# Proteome of uninduced Agrobacterium tumefaciens At564A (C58-derived) cells in agroinfiltration medium (rows 1–235 of 2359)

Agrobacterium tumefaciens (Agrobacterium fabrum) strain At564A is a C58-derived strain that carries a Ti-plasmid-based vector encoding the antibody trastuzumab. It is used in molecular pharming to transfer genes into Nicotiana benthamiana leaves. Here, cultures grown overnight in LB broth with kanamycin and rifampin were diluted and held for 24 h at room temperature in the dark in agroinfiltration medium without any virulence inducer, and the washed cell pellets were analysed.

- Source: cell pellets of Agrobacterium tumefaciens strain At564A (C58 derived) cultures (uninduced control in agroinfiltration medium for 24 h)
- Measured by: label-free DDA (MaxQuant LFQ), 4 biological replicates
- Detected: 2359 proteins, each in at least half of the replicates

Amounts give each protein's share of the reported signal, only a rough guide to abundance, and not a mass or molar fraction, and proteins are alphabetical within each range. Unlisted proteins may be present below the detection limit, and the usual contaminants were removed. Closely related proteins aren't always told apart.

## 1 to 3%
Porin (Atu1020); Porin (Atu1021); Chaperonin GroEL (groEL); Co-chaperonin GroES (groES); Histone-like protein (hupA); Large ribosomal subunit protein bL12 (rplL); Elongation factor Tu (tufA).

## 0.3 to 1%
Acyl carrier protein AcpP (acpP); Alcohol dehydrogenase (adhP); Adenosylhomocysteinase (ahcY); ATP synthase subunit alpha (atpA); Lipoprotein (Atu1348); ABC transporter, substrate binding protein (Amino acid) (Atu1879); Pseudoazurin (Atu2283); Biotin carboxylase (Atu3913); DUF992 domain-containing protein (Atu4026); ABC transporter, substrate binding protein (Branched chain amino acid) (braC); Elongation factor G (fusA); Glyceraldehyde-3-phosphate dehydrogenase (gapA); Glycine dehydrogenase (decarboxylating) (gcvP); Transcription elongation factor GreA (greA); Isocitrate dehydrogenase (icdA); Translation initiation factor IF-2 (infB); Catalase-peroxidase (katG); Polyribonucleotide nucleotidyltransferase (pnp).
Large ribosomal subunit protein uL1 (rplA); Large ribosomal subunit protein uL2 (rplB); Large ribosomal subunit protein uL3 (rplC); Large ribosomal subunit protein bL9 (rplI); Large ribosomal subunit protein uL10 (rplJ); Large ribosomal subunit protein uL13 (rplM); Large ribosomal subunit protein uL15 (rplO); Large ribosomal subunit protein bL17 (rplQ); Large ribosomal subunit protein bL19 (rplS); Large ribosomal subunit protein bL20 (rplT); Large ribosomal subunit protein uL22 (rplV); Large ribosomal subunit protein uL23 (rplW); Large ribosomal subunit protein uL24 (rplX); Large ribosomal subunit protein bL27 (rpmA); Large ribosomal subunit protein bL28 (rpmB); Large ribosomal subunit protein uL30 (rpmD); Large ribosomal subunit protein bL31 (rpmE); 30S ribosomal protein S1 (rpsA).
Small ribosomal subunit protein uS2 (rpsB); Small ribosomal subunit protein uS3 (rpsC); Small ribosomal subunit protein uS4 (rpsD); Small ribosomal subunit protein uS5 (rpsE); Small ribosomal subunit protein bS6 (rpsF); Small ribosomal subunit protein uS7 (rpsG); Small ribosomal subunit protein uS8 (rpsH); Small ribosomal subunit protein uS10 (rpsJ); Small ribosomal subunit protein uS12 (rpsL); Small ribosomal subunit protein uS13 (rpsM); Small ribosomal subunit protein uS15 (rpsO); Small ribosomal subunit protein uS17 (rpsQ); Small ribosomal subunit protein bS18 (rpsR); Small ribosomal subunit protein uS19 (rpsS); Trigger factor (tig); Transketolase (tktA); Conjugation protein (traA); Elongation factor Ts (tsf).

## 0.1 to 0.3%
Aminotransferase (aatA); Dihydrolipoamide acetyltransferase (aceF); Aconitate hydratase 2 (acnB); Acyl carrier protein AcpXL (acpXL); Agrobacterium chromosomal virulence protein B (acvB); S-(hydroxymethyl)glutathione dehydrogenase (adhC); Adenylate kinase (adk); Alanine--tRNA ligase (alaS); Argininosuccinate synthase (argG); L-aspartase (aspA); ATP synthase subunit beta (atpD); ATP synthase subunit b 1 (atpF1); ATP synthase subunit b 2 (atpF2); ATP synthase gamma chain (atpG); ATP synthase subunit delta (atpH); Membrane lipoprotein (Atu0126); Acetyltransferase (Atu0262); Organic solvent tolerance-like N-terminal domain-containing protein (Atu0334); EF-hand domain-containing protein (Atu0377); ABC transporter, substrate binding protein (Phosphate) (Atu0420); Small ribosomal subunit protein bS1 (Atu0648).
Thioredoxin domain-containing protein (Atu0800); L,D-TPase catalytic domain-containing protein (Atu0845); DUF937 domain-containing protein (Atu0862); Cytochrome c-556 (Atu0881); Universal stress protein (Atu0904); Dehydrogenase (Atu0946); NYN domain-containing protein (Atu1028); Endoribonuclease L-PSP/chorismate mutase-like domain-containing protein (Atu1372); Uncharacterized protein (Atu1431); Integral membrane protein (Atu1525); ABC transporter, substrate binding protein (Amino acid) (Atu1577); DUF2497 domain-containing protein (Atu1720); Invasion associated locus B family protein (Atu1773); Lipoprotein (Atu1789); OmpA family protein (Atu1877); RidA family protein (Atu2130); Antifreeze protein (Atu2163); Glutathione-dependent peroxiredoxin (Atu2399); YCII-related domain-containing protein (Atu2649); ABC transporter permease (Atu2672); MFS permease (Atu2724).
Cytoplasmic protein (Atu2746); Outer membrane protein (Atu3191); RND multidrug efflux membrane permease (Atu3203); AcrB/AcrD/AcrF family protein (Atu3274); Aldehyde dehydrogenase (Atu3498); Probable transcriptional regulatory protein Atu3727 (Atu3727); Fructose-bisphosphate aldolase (Atu3740); UPF0335 protein Atu3758 (Atu3758); 5-nucleotidase (Atu3770); Hcp1 family type VI secretion system effector (Atu4345); ABC transporter, substrate binding protein (Oligopeptide) (Atu4525); DUF2059 domain-containing protein (Atu8160); DUF2853 domain-containing protein (Atu8170); Accessory factor UbiK family protein (Atu8173); Uncharacterized protein (Atu8182); Outer membrane protein assembly factor BamD (bamD); Bacterioferritin (bfr); Carbamoyl phosphate synthase large chain (carB); Multiple sugar-binding periplasmic receptor ChvE (chvE); Two component response regulator (chvI); Citrate synthase (cisY).
ATP-dependent Clp protease proteolytic subunit 2 (clpP2); ATP-dependent Clp protease ATP-binding subunit ClpX (clpX); Cobalamin biosynthesis protein (cobS); Cytochrome c homolog (cycM); 2,3,4,5-tetrahydropyridine-2,6-dicarboxylate N-succinyltransferase (dapD); DNA primase (dnaG); Chaperone protein DnaK (dnaK); Periplasmic serine endoprotease DegP-like (dop); ABC transporter, substrate binding protein (Dipeptide) (dppA); Enolase (eno); Electron transfer flavoprotein alpha subunit (etfA); Electron transfer flavoprotein beta subunit (etfB); 3-oxoacyl-(Acyl-carrier-protein) synthase (fabB); Enoyl-[acyl-carrier-protein] reductase (fabI); Cytochrome b (fbcB); Flagellin (fla); Flagellin (flaB); Bifunctional protein FolD (folD); ABC transporter, substrate binding protein (Sugar) (frcB); Ribosome-recycling factor (frr); UTP--glucose-1-phosphate uridylyltransferase (galU).
Aspartyl/glutamyl-tRNA(Asn/Gln) amidotransferase subunit B (gatB); GguC protein (gguC); Glutamine synthetase (glnA); Bifunctional glutamine synthetase adenylyltransferase/adenylyl-removing enzyme (glnE); Glutamate--tRNA ligase (gltX); Serine hydroxymethyltransferase 1 (glyA1); Glycine--tRNA ligase beta subunit (glyS); 6-phosphogluconate dehydrogenase, decarboxylating (gntZ); DNA gyrase subunit B (gyrB); Protein HflC (hflC); Ribosome hibernation promoting factor (hpf); Ketol-acid reductoisomerase (NADP(+)) (ilvC); Branched-chain-amino-acid aminotransferase (ilvE); Leucine--tRNA ligase (leuS); Dihydrolipoyl dehydrogenase (lpdA); Aspartokinase (lysC); Lysine--tRNA ligase (lysS); NADP-dependent malic enzyme (maeB); Malate dehydrogenase (mdh); S-adenosylmethionine synthetase (metK); ATP-dependent helicase (mgpS).
UDP-N-acetylenolpyruvoylglucosamine reductase (murB); Periplasmic nitrate reductase (napA); Nucleoside diphosphate kinase (ndk); NADH ubiquinone oxidoreductase chain E (nuoE); NADH-quinone oxidoreductase subunit F (nuoF); NADH-quinone oxidoreductase (nuoG); Transcription termination/antitermination protein NusA (nusA); Outer membrane protein assembly factor BamA (omp1); Porin (ompA); Peptidoglycan-associated lipoprotein (pal); Phosphoenolpyruvate carboxykinase (ATP) (pckA); Protein-L-isoaspartate O-methyltransferase (pcm); Pyruvate dehydrogenase E1 component subunit alpha (pdhA); Probable cytosol aminopeptidase (pepA); Glucose-6-phosphate isomerase (pgi); Phosphoglycerate kinase (pgk); Periplasmic immunogenic protein (pp26); Inorganic pyrophosphatase (ppa); Peptidyl-prolyl cis-trans isomerase (ppiB); Ribose-phosphate pyrophosphokinase (prs); Adenylosuccinate synthetase (purA).
Phosphoribosylformylglycinamidine synthase subunit PurL (purL); 5-oxoprolinase subunit A 1 (pxpA1); Pyruvate kinase (pykA); dTDP-4-dehydrorhamnose 3,5-epimerase (rfbC); Transcription termination factor Rho (rho); Outer membrane protein (ropB); Transcriptional regulator (ros); Large ribosomal subunit protein uL4 (rplD); Large ribosomal subunit protein uL5 (rplE); Large ribosomal subunit protein uL6 (rplF); Large ribosomal subunit protein uL11 (rplK); Large ribosomal subunit protein uL14 (rplN); Large ribosomal subunit protein uL16 (rplP); Large ribosomal subunit protein uL18 (rplR); Large ribosomal subunit protein bL25 (rplY); Large ribosomal subunit protein bL33 (rpmG); Large ribosomal subunit protein bL35 (rpmI); DNA-directed RNA polymerase subunit alpha (rpoA); DNA-directed RNA polymerase subunit beta (rpoB); DNA-directed RNA polymerase subunit beta' (rpoC); DNA-directed RNA polymerase subunit omega (rpoZ).
Small ribosomal subunit protein uS9 (rpsI); Small ribosomal subunit protein uS11 (rpsK); Small ribosomal subunit protein uS14 (rpsN); Small ribosomal subunit protein bS16 (rpsP); Small ribosomal subunit protein bS20 (rpsT); Small ribosomal subunit protein bS21A (rpsU1); Protein translocase subunit SecA (secA); Protein-export protein SecB (secB); D-3-phosphoglycerate dehydrogenase (serA); Superoxide dismutase (sodBI); Single-stranded DNA-binding protein (ssb); Oxoglutarate dehydrogenase E1 component (sucA); Dihydrolipoyllysine-residue succinyltransferase component of 2-oxoglutarate dehydrogenase complex (sucB); Succinate--CoA ligase [ADP-forming] subunit beta (sucC); Succinate--CoA ligase (sucD); ABC transporter, nucleotide binding/ATPase protein (sufC); Inositol-1-monophosphatase (suhB); Transaldolase (tal); DNA topoisomerase 1 (topA); Tryptophan synthase beta chain (trpB); GTP-binding tyrosin phosphorylated protein (typA).
Valine--tRNA ligase (valS); Preprotein tranlocase protein (yajC).

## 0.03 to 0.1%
tRNA/rRNA metyltransferase (Atu1993); ABC transporter, substrate binding protein (Oligopeptide) (Atu4431); ATP-dependent zinc metalloprotease FtsH (ftsH); Inosine-5-monophosphate dehydrogenase (guaB).

The most abundant proteins are the GroEL/GroES chaperonin, elongation factor Tu, outer membrane porins (Atu1020, Atu1021), the histone-like protein HupA and many ribosomal proteins, as expected for a bacterial whole-cell lysate.